Mus musculus Spint2 – Kunitz-type protease inhibitor 2

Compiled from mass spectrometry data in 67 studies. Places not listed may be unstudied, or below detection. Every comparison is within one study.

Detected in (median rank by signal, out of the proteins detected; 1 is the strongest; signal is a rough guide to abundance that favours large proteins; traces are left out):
* intestinal epithelial cells | rank 680 of 7300 (1 study)
* cerebrospinal fluid | rank 440 of 1300 (2 studies, 410 to 470)
* pancreatic cancer organoids | rank 1300 of 5100 (1 study)
* large intestine | rank 1700 of 7300 (1 study)
* Hepa 1-6 cells | rank 1600 of 6100 (2 studies, 270 to 2900)
* colon epithelial cells | rank 1700 of 5800 (4 studies, 1300 to 2100)
* colon epithelium (Mus musculus with Citrobacter rodentium) | rank 1800 of 6300 (1 study)
* Paneth cells | rank 1500 of 4600 (1 study)
* pancreatic cancer cells | rank 2000 of 7100 (1 study)
* Paneth cells (Mus musculus with Salmonella enterica) | rank 1600 of 4600 (1 study)
* intestinal organoids | rank 1800 of 4600 (3 studies, 1500 to 3400)
* small intestine epithelium | rank 1800 of 4200 (2 studies, 1700 to 2000)
* intestine | rank 2500 of 7800 (2 studies, 1800 to 3200)
* gastric epithelial cells | rank 1900 of 4400 (1 study)
* MIN6 cells | rank 2800 of 8300 (1 study)
* cecum | rank 2000 of 4200 (1 study)
* hepatoma cells | rank 3000 of 8600 (1 study)
* proximal colon | rank 2500 of 5900 (1 study)
* ileum | rank 2700 of 6100 (1 study)
* colon | rank 2500 of 4800 (7 studies, 2000 to 3600)
* saliva | rank 1900 of 2700 (1 study)
* jejunum | rank 2700 of 5400 (3 studies, 2400 to 2800)
* distal colon | rank 2900 of 6000 (1 study)
* small intestine | rank 2900 of 6000 (2 studies, 1400 to 4400)
* stomach | rank 3300 of 7400 (2 studies, 1900 to 4700)
* lung | rank 3500 of 8000 (4 studies, 1300 to 6100)
* sperm | rank 2600 of 4200 (1 study)
* embryonic stem cells | rank 3300 of 5700 (2 studies, 1900 to 4700)
* testis | rank 4200 of 8300 (2 studies, 3800 to 4500)
* kidney | rank 4000 of 6800 (1 study)
* blastocyst | rank 3600 of 5200 (2 studies, 3000 to 4100)
* pancreatic islets | rank 4800 of 8500 (2 studies, 4600 to 5000)
* pancreas | rank 4500 of 7400 (2 studies, 4400 to 4700)
* liver | rank 5000 of 7700 (2 studies, 3800 to 6200)
* podocytes | rank 5200 of 7400 (1 study)

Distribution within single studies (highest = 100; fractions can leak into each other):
* small intestine 100, large intestine 93, stomach 81, lung 46
* fractions of 4T1 cells: motile vesicles 100, 2800 g pellet 50, blebbisomes 33, large extracellular vesicles 27, down to small extracellular vesicles 25

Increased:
* single pre-implantation mouse embryos; mTOR inhibitor (5 days) vs normal E4.5: 1.9x (n=4)
* primary CD4+ T cells from mice transduced with a Foxk1 vector vs primary CD4+ T cells from mice transduced with an empty vector; FOXK1 overexpression vs empty vector, both activated with CD3/CD28 for 24 h: 1.5x (n=4)
* primary CD4+ T cells from mice transduced with a Foxk1 vector vs primary CD4+ T cells from mice transduced with an empty vector; FOXK1 overexpression vs empty vector, both activated with CD3/CD28 for 48 h: 1.7x (n=4)
* primary CD4+ T cells from mice transduced with an empty vector; CD3/CD28 activation for 48 h vs non-stimulated, empty vector: 1.7x (n=4)
* mouse CD8 T cells activated and expanded in culture for 8 days; Dot1l knockout vs wild type: 2.2x (n=4)
* CD8+ T cells from wild-type mice; CD3/CD28 stimulation for 48 h vs not stimulated, Foxk1 knockout: 2.7x (n=4)
* mouse Hepa1-6 hepatoma cells; 6-AN/Cys@ZIF-8 (24 h) vs untreated: 1.8x (n=4)
* liver of male C57BL/6 mice; CCl4 vs olive oil control: 1.4x (n=3)
* MutuDC dendritic cell line from mouse; bafilomycin A1 vs mock: quantified only in BafA1 (n=3)
* pancreatic islets of female mice; beta-cell Vps41 knockout vs floxed control: 2.6x (n=3)
* sorted male germ cells from mouse testis; zygotene vs leptotene spermatocytes: 3.2x (n=3)
* sorted male germ cells from mouse testis; early pachytene vs zygotene spermatocytes: 2.3x (n=3)

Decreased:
* in vitro activated cytotoxic T lymphocytes from mouse, maintained in IL-2; cycloheximide vs none, during 4.5 h anti-CD3 restimulation, Usp30 knockout: quantified only in KO TCR 4.5 h (n=4)
* mouse embryonic fibroblasts and early iPSC colonies during reprogramming with Yamanaka factors; CYLD-deficient vs wild-type, day 3 of reprogramming: 1.8x (n=3)
* liver of male C57BL/6 mice; NPLC0393 vs no NPLC0393, both with CCl4: 1.5x (n=3)
* oocytes isolated from mouse ovaries; postnatal day 15 vs day 10: 8.2x (n=6)
* primary hepatocytes isolated from liver of adult male C57BL/6NTac mice and 2D-cultured vs liver of adult male C57BL/6NTac mice; 24 h 2D culture of primary hepatocytes vs whole liver: 2.5x (n=8)

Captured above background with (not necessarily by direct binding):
* lysosome immunoprecipitates from liver of adult mice; LysoTag (L+) lysosome IP vs control (L-) IP: 39x (n=3)

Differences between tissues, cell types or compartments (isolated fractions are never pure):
* extracellular vesicles from mouse 4T1 breast cancer cells; MoVes vs small EVs: 4.4x higher (n=3)
* extracellular vesicles from mouse 4T1 breast cancer cells; MoVes vs large EVs: 3.2x higher (n=3)
* Mus musculus; cTECs vs mTECs: 1.4x lower (n=3)